Large ribosomal subunit protein uL4 (A0A8D1WJW4), Sus scrofa

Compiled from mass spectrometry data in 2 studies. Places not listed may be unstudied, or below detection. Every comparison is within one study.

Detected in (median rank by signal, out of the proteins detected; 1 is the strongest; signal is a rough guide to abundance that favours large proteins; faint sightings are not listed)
small intestine submucosa [rank 180 of 1300 (1 study)]
vocal fold [rank 330 of 1600 (1 study)]
heart [rank 510 of 1400 (1 study)]